F09G2.8 – Probable phospholipase D F09G2.8, Caenorhabditis elegans

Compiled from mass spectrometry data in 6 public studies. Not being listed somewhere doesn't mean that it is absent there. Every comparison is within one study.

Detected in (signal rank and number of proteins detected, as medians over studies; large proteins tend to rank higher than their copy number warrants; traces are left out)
- whole animal [#2700 of 5200 (2 studies)]
- young adult [#3000 of 4900 (1 study)]
- whole organism [#3700 of 5300 (1 study)]

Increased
- day 5 vs day 1 of adulthood, wild type [whole adult C. elegans worms]: 2.5-fold (n=4)
- ncl-1 RNAi vs control RNAi at adult day 2 [whole adult Caenorhabditis elegans worms fed E. coli HT115]: 1.5-fold (n=5)
- adult day 12 vs adult day 2, both control RNAi [whole adult Caenorhabditis elegans worms fed E. coli HT115]: 2.2-fold (n=5)